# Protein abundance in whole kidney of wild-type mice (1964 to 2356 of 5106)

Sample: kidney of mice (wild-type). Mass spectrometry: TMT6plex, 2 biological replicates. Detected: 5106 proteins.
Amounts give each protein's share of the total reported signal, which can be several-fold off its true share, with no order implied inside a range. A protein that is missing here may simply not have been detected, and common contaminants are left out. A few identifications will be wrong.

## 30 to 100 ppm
* Aamdc (Mth938 domain-containing protein)
* Aarsd1 (Alanyl-tRNA editing protein Aarsd1)
* Abcb6 (ATP-binding cassette sub-family B member 6)
* Abcd4 (Lysosomal cobalamin transporter ABCD4)
* Abcf1 (ATP-binding cassette sub-family F member 1)
* Abcf2 (ATP-binding cassette sub-family F member 2)
* Acap2 (Arf-GAP with coiled-coil, ANK repeat and PH domain-containing protein 2)
* Acss3 (Acyl-CoA synthetase short-chain family member 3, mitochondrial)
* Actr10 (Actin-related protein 10)
* Actr1b (Beta-centractin)
* Adck1 (AarF domain-containing protein kinase 1)
* Adcy6 (Adenylate cyclase type 6)
* Ago2 (Protein argonaute-2)
* Agpat1 (1-acyl-sn-glycerol-3-phosphate acyltransferase alpha)
* Aip (AH receptor-interacting protein)
* Akap8 (A-kinase anchor protein 8)
* Alg2 (Alpha-1,3/1,6-mannosyltransferase ALG2)
* Alyref (THO complex subunit 4)
* Ampd3 (AMP deaminase 3)
* Ano6 (Anoctamin-6)
* Apoh (Beta-2-glycoprotein 1)
* App (Amyloid-beta precursor protein)
* Aqp1 (Aquaporin-1)
* Arf5 (ADP-ribosylation factor 5)
* Arhgap18 (Rho GTPase-activating protein 18)
* Arhgef1 (Rho guanine nucleotide exchange factor 1)
* Armc10 (Armadillo repeat-containing protein 10)
* Atg3 (Ubiquitin-like-conjugating enzyme ATG3)
* Atp2b4 (Plasma membrane calcium-transporting ATPase 4)
* Atp7a (Copper-transporting ATPase 1)
* Bag6 (Large proline-rich protein BAG6)
* Bcl2l13 (Bcl-2-like protein 13)
* Bcs1l (Mitochondrial chaperone BCS1)
* Brox (BRO1 domain-containing protein BROX)
* Btd (Biotinidase)
* Ca15 (Carbonic anhydrase 15)
* Cadm4 (Cell adhesion molecule 4)
* Calu (Calumenin)
* Capns1 (Calpain small subunit 1)
* Cars1 (Cysteine--tRNA ligase, cytoplasmic)
* Casp8 (Caspase-8)
* Cavin2 (Caveolae-associated protein 2)
* Ccdc22 (Coiled-coil domain-containing protein 22)
* Ccdc25 (Coiled-coil domain-containing protein 25)
* Cd47 (Leukocyte surface antigen CD47)
* Cd82 (CD82 antigen)
* Cd93 (Complement component C1q receptor)
* Cdk5rap3 (CDK5 regulatory subunit-associated protein 3)
* Celf1 (CUGBP Elav-like family member 1)
* Cenpv (Centromere protein V)
* Ces1c (Carboxylesterase 1C)
* Ces1e (Carboxylesterase 1E)
* Cfb (Complement factor B)
* Cfl2 (Cofilin-2)
* Cggbp1 (CGG triplet repeat-binding protein 1)
* Cgn (Cingulin)
* Chmp4b (Charged multivesicular body protein 4b)
* Chmp5 (Charged multivesicular body protein 5)
* Chordc1 (Cysteine and histidine-rich domain-containing protein 1)
* Clip1 (CAP-Gly domain-containing linker protein 1)
* Clmn (Calmin)
* Clptm1 (Putative lipid scramblase CLPTM1)
* Commd10 (COMM domain-containing protein 10)
* Coq5 (2-methoxy-6-polyprenyl-1,4-benzoquinol methylase, mitochondrial)
* Coq7 (NADPH-dependent 3-demethoxyubiquinone 3-hydroxylase, mitochondrial)
* Coro1c (Coronin-1C)
* Cox7a1 (Cytochrome c oxidase subunit 7A1, mitochondrial)
* Cpq (Carboxypeptidase Q)
* Cr1l (Complement component receptor 1-like protein)
* Creld1 (Protein disulfide isomerase Creld1)
* Crip2 (Cysteine-rich protein 2)
* Crkl (Crk-like protein)
* Cryzl1 (Quinone oxidoreductase-like protein 1)
* Ctbp1 (C-terminal-binding protein 1)
* Ctnnbl1 (Beta-catenin-like protein 1)
* Ctps1 (CTP synthase 1)
* Ctsc (Dipeptidyl peptidase 1)
* Cutc (Copper homeostasis protein cutC homolog)
* Czib (CXXC motif containing zinc binding protein)
* Dad1 (Dolichyl-diphosphooligosaccharide--protein glycosyltransferase subunit DAD1)
* Dcaf8 (DDB1- and CUL4-associated factor 8)
* Dctn4 (Dynactin subunit 4)
* Ddx19a (ATP-dependent RNA helicase DDX19A)
* Ddx41 (Probable ATP-dependent RNA helicase DDX41)
* Deptor (DEP domain-containing mTOR-interacting protein)
* Dhcr24 (Delta(24)-sterol reductase)
* Dhodh (Dihydroorotate dehydrogenase (quinone), mitochondrial)
* Dhrs7b (Dehydrogenase/reductase SDR family member 7B)
* Dnaja1 (DnaJ homolog subfamily A member 1)
* Dnajc19 (Mitochondrial import inner membrane translocase subunit TIM14)
* Dnajc8 (DnaJ homolog subfamily C member 8)
* Dpm1 (Dolichol-phosphate mannosyltransferase subunit 1)
* Edc4 (Enhancer of mRNA-decapping protein 4)
* Efhd2 (EF-hand domain-containing protein D2)
* Efl1 (Elongation factor-like GTPase 1)
* Eif2b1 (Translation initiation factor eIF2B subunit alpha)
* Eif2b2 (Translation initiation factor eIF2B subunit beta)
* Eif2b5 (Translation initiation factor eIF2B subunit epsilon)
* Eif2s3x (Eukaryotic translation initiation factor 2 subunit 3, X-linked)
* Eif3j1 (Eukaryotic translation initiation factor 3 subunit J-A)
* Epcam (Epithelial cell adhesion molecule)
* Epn1 (Epsin-1)
* Eps15l1 (Epidermal growth factor receptor substrate 15-like 1)
* Erc1 (ELKS/Rab6-interacting/CAST family member 1)
* Erh (Enhancer of rudimentary homolog)
* Exoc2 (Exocyst complex component 2)
* Exoc3 (Exocyst complex component 3)
* Exoc5 (Exocyst complex component 5)
* Exoc8 (Exocyst complex component 8)
* Fabp5 (Fatty acid-binding protein 5)
* Fabp7 (Fatty acid-binding protein, brain)
* Faf2 (FAS-associated factor 2)
* Fam151a (Protein FAM151A)
* Fam210a (Protein FAM210A)
* Fam98b (Protein FAM98B)
* Fdps (Farnesyl pyrophosphate synthase)
* Fga (Fibrinogen alpha chain)
* Fkbp1a (Peptidyl-prolyl cis-trans isomerase FKBP1A)
* Fkbp9 (Peptidyl-prolyl cis-trans isomerase FKBP9)
* Flot1 (Flotillin-1)
* Fn1 (Fibronectin)
* Fn3krp (Ketosamine-3-kinase)
* Fnta (Protein farnesyltransferase/geranylgeranyltransferase type-1 subunit alpha)
* Folr1 (Folate receptor alpha)
* Fth1 (Ferritin heavy chain)
* Fuca1 (Tissue alpha-L-fucosidase)
* Fxr1 (RNA-binding protein FXR1)
* Fyco1 (FYVE and coiled-coil domain-containing protein 1)
* Gadd45gip1 (Large ribosomal subunit protein mL64)
* Galc (Galactocerebrosidase)
* Gatb (Glutamyl-tRNA(Gln) amidotransferase subunit B, mitochondrial)
* Gcsh (Glycine cleavage system H protein, mitochondrial)
* Gfer (FAD-linked sulfhydryl oxidase ALR)
* Gfus (GDP-L-fucose synthase)
* Gga1 (ADP-ribosylation factor-binding protein GGA1)
* Ghitm (Growth hormone-inducible transmembrane protein)
* Gid8 (Glucose-induced degradation protein 8 homolog)
* Glod4 (Glyoxalase domain-containing protein 4)
* Glrx2 (Glutaredoxin-2, mitochondrial)
* Glyr1 (Cytokine-like nuclear factor N-PAC)
* Gmppa (Mannose-1-phosphate guanylyltransferase regulatory subunit alpha)
* Gmppb (Mannose-1-phosphate guanylyltransferase catalytic subunit beta)
* Gmpr2 (GMP reductase 2)
* Gnl1 (Guanine nucleotide-binding protein-like 1)
* Gnpda2 (Glucosamine-6-phosphate deaminase 2)
* Gopc (Golgi-associated PDZ and coiled-coil motif-containing protein)
* Grsf1 (G-rich sequence factor 1)
* Gsta2 (Glutathione S-transferase A2)
* Gstm7 (Glutathione S-transferase Mu 7)
* Gtpbp4 (GTP-binding protein 4)
* H2ac20 (Histone H2A type 2-C)
* Hacd3 (Very-long-chain (3R)-3-hydroxyacyl-CoA dehydratase 3)
* Hccs (Holocytochrome c-type synthase)
* Hcfc1 (Host cell factor 1)
* Hdac1 (Histone deacetylase 1)
* Hdac6 (Protein deacetylase HDAC6)
* Hebp1 (Heme-binding protein 1)
* Hgs (Hepatocyte growth factor-regulated tyrosine kinase substrate)
* Hmgn5 (High mobility group nucleosome-binding domain-containing protein 5)
* Hnf4a (Hepatocyte nuclear factor 4-alpha)
* Hnrnpc (Heterogeneous nuclear ribonucleoproteins C1/C2)
* Hp (Haptoglobin)
* Hpgd (15-hydroxyprostaglandin dehydrogenase [NAD(+)])
* Hsd3b4 (NADPH-dependent 3-keto-steroid reductase Hsd3b4)
* Hsdl1 (Inactive hydroxysteroid dehydrogenase-like protein 1)
* Htt (Huntingtin)
* Ifit1 (Antiviral innate immune response effector IFIT1)
* Ifit3 (Interferon-induced protein with tetratricopeptide repeats 3)
* Igbp1 (Immunoglobulin-binding protein 1)
* Isca1 (Iron-sulfur cluster assembly 1 homolog, mitochondrial)
* Isca2 (Iron-sulfur cluster assembly 2 homolog, mitochondrial)
* Itih4 (Inter alpha-trypsin inhibitor, heavy chain 4)
* Iyd (Iodotyrosine deiodinase 1)
* Kap (Kidney androgen-regulated protein)
* Kyat1 (Kynurenine--oxoglutarate transaminase 1)
* Lamtor2 (Ragulator complex protein LAMTOR2)
* Lasp1 (LIM and SH3 domain protein 1)
* Lmcd1 (LIM and cysteine-rich domains protein 1)
* Lrrc1 (Leucine-rich repeat-containing protein 1)
* Lrrc57 (Leucine-rich repeat-containing protein 57)
* Lsm2 (U6 snRNA-associated Sm-like protein LSm2)
* Luc7l2 (Putative RNA-binding protein Luc7-like 2)
* Lyn (Tyrosine-protein kinase Lyn)
* Lyz2 (Lysozyme C-2)
* Macrod1 (ADP-ribose glycohydrolase MACROD1)
* Maip1 (m-AAA protease-interacting protein 1, mitochondrial)
* Man2c1 (Alpha-mannosidase 2C1)
* Map4 (Microtubule-associated protein 4)
* Mapkapk2 (MAP kinase-activated protein kinase 2)
* Mapre2 (Microtubule-associated protein RP/EB family member 2)
* Mcm3 (DNA replication licensing factor MCM3)
* Mcm6 (DNA replication licensing factor MCM6)
* Mdp1 (Magnesium-dependent phosphatase 1)
* Me2 (NAD-dependent malic enzyme, mitochondrial)
* Med12 (Mediator of RNA polymerase II transcription subunit 12)
* Memo1 (Protein MEMO1)
* Mia2 (Melanoma inhibitory activity protein 2)
* Mon2 (Protein MON2 homolog)
* Mov10 (Putative helicase MOV-10)
* Mpp7 (MAGUK p55 subfamily member 7)
* Mrc2 (C-type mannose receptor 2)
* Mrpl12 (Large ribosomal subunit protein bL12m)
* Mrpl18 (Large ribosomal subunit protein uL18m)
* Mrpl21 (Large ribosomal subunit protein bL21m)
* Mrpl4 (Large ribosomal subunit protein uL4m)
* Mrpl9 (Large ribosomal subunit protein bL9m)
* Mrps17 (Small ribosomal subunit protein uS17m)
* Mrps31 (Small ribosomal subunit protein mS31)
* Mrps6 (Small ribosomal subunit protein bS6m)
* Mrrf (Ribosome-recycling factor, mitochondrial)
* Mtfp1 (Mitochondrial fission process protein 1)
* Mtnd4 (NADH-ubiquinone oxidoreductase chain 4)
* Mtpap (Poly(A) RNA polymerase, mitochondrial)
* Naa10 (N-alpha-acetyltransferase 10)
* Nae1 (NEDD8-activating enzyme E1 regulatory subunit)
* Nagk (N-acetyl-D-glucosamine kinase)
* Ncbp1 (Nuclear cap-binding protein subunit 1)
* Ncbp2 (Nuclear cap-binding protein subunit 2)
* Ndufa1 (NADH dehydrogenase [ubiquinone] 1 alpha subcomplex subunit 1)
* Ndufa3 (NADH dehydrogenase [ubiquinone] 1 alpha subcomplex subunit 3)
* Nek7 (Serine/threonine-protein kinase Nek7)
* Neu1 (Sialidase-1)
* Nhlrc3 (NHL repeat-containing protein 3)
* Nid1 (Nidogen-1)
* Nif3l1 (NIF3-like protein 1)
* Nme3 (Nucleoside diphosphate kinase 3)
* Nmral1 (NmrA-like family domain-containing protein 1)
* Nop58 (Nucleolar protein 58)
* Nptn (Neuroplastin)
* Nt5dc1 (5'-nucleotidase domain-containing protein 1)
* Nub1 (NEDD8 ultimate buster 1)
* Nucb2 (Nucleobindin-2)
* Nudt2 (Bis(5'-nucleosyl)-tetraphosphatase [asymmetrical])
* Nup155 (Nuclear pore complex protein Nup155)
* Nup160 (Nuclear pore complex protein Nup160)
* Nup88 (Nuclear pore complex protein Nup88)
* Nxf1 (Nuclear RNA export factor 1)
* Ociad1 (OCIA domain-containing protein 1)
* Pacsin3 (Protein kinase C and casein kinase II substrate protein 3)
* Paip1 (Polyadenylate-binding protein-interacting protein 1)
* Pawr (PRKC apoptosis WT1 regulator protein)
* Pbdc1 (Protein PBDC1)
* Pbld2 (Phenazine biosynthesis-like domain-containing protein 2)
* Pbrm1 (Protein polybromo-1)
* Pcmt1 (Protein-L-isoaspartate(D-aspartate) O-methyltransferase)
* Pdcd5 (Programmed cell death protein 5)
* Pdia5 (Protein disulfide-isomerase A5)
* Pdlim1 (PDZ and LIM domain protein 1)
* Pds5a (Sister chromatid cohesion protein PDS5 homolog A)
* Pfdn5 (Prefoldin subunit 5)
* Phf5a (PHD finger-like domain-containing protein 5A)
* Phldb2 (Pleckstrin homology-like domain family B member 2)
* Pisd (Phosphatidylserine decarboxylase proenzyme, mitochondrial)
* Pla2g4a (Cytosolic phospholipase A2)
* Plcd1 (1-phosphatidylinositol 4,5-bisphosphate phosphodiesterase delta-1)
* Plrg1 (Pleiotropic regulator 1)
* Pm20d1 (N-fatty-acyl-amino acid synthase/hydrolase PM20D1)
* Pnpla6 (Patatin-like phospholipase domain-containing protein 6)
* Pnpo (Pyridoxine-5'-phosphate oxidase)
* Polr2b (DNA-directed RNA polymerase II subunit RPB2)
* Ppih (Peptidyl-prolyl cis-trans isomerase H)
* Ppl (Periplakin)
* Ppm1f (Protein phosphatase 1F)
* Ppme1 (Protein phosphatase methylesterase 1)
* Ppp1cb (Serine/threonine-protein phosphatase PP1-beta catalytic subunit)
* Ppp1r12a (Protein phosphatase 1 regulatory subunit 12A)
* Ppp2r5a (Serine/threonine-protein phosphatase 2A 56 kDa regulatory subunit alpha isoform)
* Ppp2r5e (Serine/threonine-protein phosphatase 2A 56 kDa regulatory subunit epsilon isoform)
* Prkaa2 (5'-AMP-activated protein kinase catalytic subunit alpha-2)
* Prkra (Interferon-inducible double-stranded RNA-dependent protein kinase activator A)
* Prpf31 (U4/U6 small nuclear ribonucleoprotein Prp31)
* Prpf40a (Pre-mRNA-processing factor 40 homolog A)
* Prps2 (Ribose-phosphate pyrophosphokinase 2)
* Prpsap1 (Phosphoribosyl pyrophosphate synthase-associated protein 1)
* Prrc1 (Protein PRRC1)
* Prxl2b (Prostamide/prostaglandin F synthase)
* Psme3 (Proteasome activator complex subunit 3)
* Psph (Phosphoserine phosphatase)
* Ptgs1 (Prostaglandin G/H synthase 1)
* Ptk2 (Focal adhesion kinase 1)
* Ptpra (Receptor-type tyrosine-protein phosphatase alpha)
* Pxn (Paxillin)
* Pzp (Pregnancy zone protein)
* Qrsl1 (Glutamyl-tRNA(Gln) amidotransferase subunit A, mitochondrial)
* Rab27a (Ras-related protein Rab-27A)
* Rab3gap2 (Rab3 GTPase-activating protein non-catalytic subunit)
* Rab5b (Ras-related protein Rab-5B)
* Rab8a (Ras-related protein Rab-8A)
* Rab9a (Ras-related protein Rab-9A)
* Rac1 (Ras-related C3 botulinum toxin substrate 1)
* Rae1 (mRNA export factor)
* Rai14 (Ankycorbin)
* Rbm3 (RNA-binding protein 3)
* Rbp1 (Retinol-binding protein 1)
* Rcc1 (Regulator of chromosome condensation)
* Rcn1 (Reticulocalbin-1)
* Rdh11 (Retinol dehydrogenase 11)
* Relch (RAB11-binding protein RELCH)
* Rhoc (Rho-related GTP-binding protein RhoC)
* Ripor1 (Rho family-interacting cell polarization regulator 1)
* Rpl36 (Large ribosomal subunit protein eL36)
* Rprd1b (Regulation of nuclear pre-mRNA domain-containing protein 1B)
* Rps27a (Ubiquitin-ribosomal protein eS31 fusion protein)
* Rps27l (Small ribosomal subunit protein eS27-like)
* RtcA (RNA 3'-terminal phosphate cyclase)
* Safb (Scaffold attachment factor B1)
* Sars2 (Serine--tRNA ligase, mitochondrial)
* Scrib (Protein scribble homolog)
* Scyl2 (SCY1-like protein 2)
* Sdr9c7 (Short-chain dehydrogenase/reductase family 9C member 7)
* Sec24a (Protein transport protein Sec24A)
* Sec61a1 (Protein transport protein Sec61 subunit alpha isoform 1)
* Sepsecs (O-phosphoseryl-tRNA(Sec) selenium transferase)
* Septin8 (Septin-8)
* Septin9 (Septin-9)
* Serpina1a (Alpha-1-antitrypsin 1-1)
* Sf3b6 (Splicing factor 3B subunit 6)
* Sgta (Small glutamine-rich tetratricopeptide repeat-containing protein alpha)
* Sh3bgrl2 (SH3 domain-binding glutamic acid-rich-like protein 2)
* Sh3bgrl3 (SH3 domain-binding glutamic acid-rich-like protein 3)
* Sh3gl2 (Endophilin-A1)
* Sirt2 (NAD-dependent protein deacetylase sirtuin-2)
* Slc16a1 (Monocarboxylate transporter 1)
* Slc25a21 (Mitochondrial 2-oxodicarboxylate carrier)
* Slc27a1 (Long-chain fatty acid transport protein 1)
* Slc27a4 (Long-chain fatty acid transport protein 4)
* Slc2a1 (Solute carrier family 2, facilitated glucose transporter member 1)
* Slc30a9 (Proton-coupled zinc antiporter SLC30A9, mitochondrial)
* Slc5a12 (Sodium-coupled monocarboxylate transporter 2)
* Slc5a3 (Sodium/myo-inositol cotransporter)
* Smu1 (WD40 repeat-containing protein SMU1)
* Snrpa (U1 small nuclear ribonucleoprotein A)
* Snrpa1 (U2 small nuclear ribonucleoprotein A')
* Snu13 (NHP2-like protein 1)
* Snx8 (Sorting nexin-8)
* Sorl1 (Sortilin-related receptor)
* Spag9 (C-Jun-amino-terminal kinase-interacting protein 4)
* Spint1 (Kunitz-type protease inhibitor 1)
* Srr (Serine racemase)
* Srsf7 (Serine/arginine-rich splicing factor 7)
* St14 (Suppressor of tumorigenicity 14 protein homolog)
* Stx12 (Syntaxin-12)
* Stx4 (Syntaxin-4)
* Sugt1 (Protein SGT1 homolog)
* Sumo2 (Small ubiquitin-related modifier 2)
* Sun2 (SUN domain-containing protein 2)
* Supt5h (Transcription elongation factor SPT5)
* Syap1 (Synapse-associated protein 1)
* Tango2 (Transport and Golgi organization 2 homolog)
* Tars2 (Threonine--tRNA ligase, mitochondrial)
* Tbc1d9b (TBC1 domain family member 9B)
* Tbce (Tubulin-specific chaperone E)
* Tbl2 (Transducin beta-like protein 2)
* Tcerg1 (Transcription elongation regulator 1)
* Tgtp2 (T-cell-specific guanine nucleotide triphosphate-binding protein 2)
* Thoc2 (THO complex subunit 2)
* Thrap3 (Thyroid hormone receptor-associated protein 3)
* Timm23 (Mitochondrial import inner membrane translocase subunit Tim23)
* Timm29 (Mitochondrial import inner membrane translocase subunit Tim29)
* Timm9 (Mitochondrial import inner membrane translocase subunit Tim9)
* Tm9sf4 (Transmembrane 9 superfamily member 4)
* Tmem33 (Transmembrane protein 33)
* Tom1l2 (TOM1-like protein 2)
* Tram1 (Translocating chain-associated membrane protein 1)
* Trappc2l (Trafficking protein particle complex subunit 2-like protein)
* Trappc4 (Trafficking protein particle complex subunit 4)
* Tsc22d1 (TSC22 domain family protein 1)
* Tsnax (Translin-associated protein X)
* Tspan9 (Tetraspanin-9)
* Ttr (Transthyretin)
* Txndc12 (Thioredoxin domain-containing protein 12)
* Uba5 (Ubiquitin-like modifier-activating enzyme 5)
* Uba6 (Ubiquitin-like modifier-activating enzyme 6)
* Ube2r2 (Ubiquitin-conjugating enzyme E2 R2)
* Ube4a (Ubiquitin conjugation factor E4 A)
* Uchl1 (Ubiquitin carboxyl-terminal hydrolase isozyme L1)
* Ufd1 (Ubiquitin recognition factor in ER-associated degradation protein 1)
* Ufsp2 (Ufm1-specific protease 2)
* Uroc1 (Urocanate hydratase)
* Usp15 (Ubiquitin carboxyl-terminal hydrolase 15)
* Vac14 (Protein VAC14 homolog)
* Vps18 (Vacuolar protein sorting-associated protein 18 homolog)
* Vps33b (Vacuolar protein sorting-associated protein 33B)
* Vps45 (Vacuolar protein sorting-associated protein 45)
* Vps53 (Vacuolar protein sorting-associated protein 53 homolog)
* Vta1 (Vacuolar protein sorting-associated protein VTA1 homolog)
* Wasl (Actin nucleation-promoting factor WASL)
* Wdfy3 (WD repeat and FYVE domain-containing protein 3)
* Wdr5 (WD repeat-containing protein 5)
* Xab2 (Pre-mRNA-splicing factor SYF1)
* Xpo5 (Exportin-5)
* Ywhab (14-3-3 protein beta/alpha)
* Zranb2 (Zinc finger Ran-binding domain-containing protein 2)